Proteins co-immunoprecipitated with Myc-tagged wild-type Ecd versus mock in Drosophila melanogaster S2 cells

Ecdysoneless (Ecd) is a conserved protein that in flies helps assemble the U5 small nuclear ribonucleoprotein of the spliceosome, delivering the core splicing factor Prp8 to the forming particle. Myc-tagged wild-type Ecd was expressed in Drosophila S2 cells and pulled down with an anti-Myc antibody. Partners were identified by label-free mass spectrometry and compared with anti-Myc pull-downs from cells not expressing the tagged protein.

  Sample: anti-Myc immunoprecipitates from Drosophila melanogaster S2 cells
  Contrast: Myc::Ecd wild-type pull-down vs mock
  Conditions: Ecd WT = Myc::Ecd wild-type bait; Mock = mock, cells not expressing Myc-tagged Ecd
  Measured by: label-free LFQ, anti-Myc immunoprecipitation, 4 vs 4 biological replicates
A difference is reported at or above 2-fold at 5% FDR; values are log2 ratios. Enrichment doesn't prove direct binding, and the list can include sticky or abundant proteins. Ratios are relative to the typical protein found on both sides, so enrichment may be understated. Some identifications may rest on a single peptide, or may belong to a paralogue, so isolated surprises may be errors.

Of 221 proteins compared, 45 were enriched.

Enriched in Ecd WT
pont (RuvB-like helicase 1): +7.5, 4/4 agree, q=0.0001; Pih1D1 (PIH1 domain-containing protein 1): +7.2, 4/4 agree, q=1e-06; spag (RNA polymerase II-associated protein 3): +6.3, 4/4 agree, q=6e-05; rept (RuvB-like helicase 2): +5.7, 4/4 agree, q=5e-06; Dmel\CG4849 (116 kDa U5 small nuclear ribonucleoprotein component): +5.6, 4/4 agree, q=0.0001; uri (Unconventional prefoldin RPB5 interactor-like protein): +5.4, 4/4 agree, q=0.0002; ecd (Protein ecdysoneless): +4.3, 4/4 agree, q=0.0001; ck (Myosin-VIIa): +3.4, 4/4 agree, q=0.01; Pgam5 (Serine/threonine-protein phosphatase Pgam5, mitochondrial): +3.0, 4/4 agree, q=7e-05; Myo31DF (Unconventional myosin ID): +2.8, 4/4 agree, q=0.0007; didum (Dilute class unconventional myosin, isoform A): +2.1, 4/4 agree, q=0.002; eEF2 (Eukaryotic translation elongation factor 2): +2.0, 4/4 agree, q=0.008; RpL36A (IP17351p): +1.9, 4/4 agree, q=0.001; sli (Protein slit): +1.9, 4/4 agree, q=0.02; RpS9 (Small ribosomal subunit protein uS4): +1.7, 4/4 agree, q=0.002; Arp3 (Actin-related protein 3): +1.7, 4/4 agree, q=0.03; Hsp83 (Heat shock protein 83): +1.6, 4/4 agree, q=0.006; Arpc3A (Actin-related protein 2/3 complex subunit 3): +1.6, 4/4 agree, q=0.04; tsr (Cofilin/actin-depolymerizing factor homolog): +1.5, 4/4 agree, q=0.02; Act42A (Actin-42A): +1.5, 4/4 agree, q=0.05; Hsc70-3 (Endoplasmic reticulum chaperone BiP): +1.4, 4/4 agree, q=0.001; Arpc5 (Actin-related protein 2/3 complex subunit 5): +1.4, 4/4 agree, q=0.03; Tm1 (Tropomyosin 1, isoform Q): +1.4, 4/4 agree, q=0.02; RpL13 (Large ribosomal subunit protein eL13): +1.3, 4/4 agree, q=0.002; RpS11 (Small ribosomal subunit protein uS17): +1.3, 4/4 agree, q=0.001.
14-3-3zeta (14-3-3 protein zeta): +1.2, 4/4 agree, q=0.02; zip (Zipper, isoform D): +1.2, 4/4 agree, q=0.02; mtSSB (Single-stranded DNA-binding protein, mitochondrial): +1.2, 4/4 agree, q=0.02; RpL35 (Large ribosomal subunit protein uL29): +1.2, 4/4 agree, q=0.01; chic (Profilin): +1.1, 4/4 agree, q=0.04; RpL24 (Large ribosomal subunit protein eL24): +1.1, 4/4 agree, q=0.01; 14-3-3epsilon (14-3-3 protein epsilon): +1.1, 4/4 agree, q=0.02; Mlc-c (Myosin-2 essential light chain): +1.1, 4/4 agree, q=0.04; Act5C (Actin-5C): +1.1, 4/4 agree, q=0.04; RpS8 (Small ribosomal subunit protein eS8): +1.0, 4/4 agree, q=0.008; eEF1alpha1/eEF1alpha2 (Elongation factor 1-alpha 1): +1.0, 4/4 agree, q=0.007.

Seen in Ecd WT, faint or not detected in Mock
Wdr92 (IP21091p): 4/4 replicates; Pfdn2 (Probable prefoldin subunit 2): 4/4 replicates; Uxt (GEO12025p1): 4/4 replicates; Polr2A (DNA-directed RNA polymerase II subunit RPB1): 4/4 replicates; Pdrg1 (IP05962p): 4/4 replicates; Dmel\CG3436 (U5 small nuclear ribonucleoprotein 40 kDa protein): 4/4 replicates; Polr2E (DNA-directed RNA polymerases I, II, and III subunit RPABC1): 4/4 replicates; Polr2B (DNA-directed RNA polymerase II subunit RPB2): 4/4 replicates; holn1 (CD2 antigen cytoplasmic tail-binding protein 2 homolog): 4/4 replicates.

The strongest partners are R2TP co-chaperone components (Pontin, Reptin, Pih1D1, spag), together with URI and its prefoldin-like partners (Pfdn2, Uxt, Pdrg1, Wdr92), RNA polymerase II subunits and the U5 snRNP proteins of 116 kDa and 40 kDa. This matches the known role of the R2TP/prefoldin-like machinery in assembling RNA polymerase II and snRNPs. Actin, Arp2/3 subunits, myosins and ribosomal proteins show smaller enrichments and are frequent background in bead pull-downs.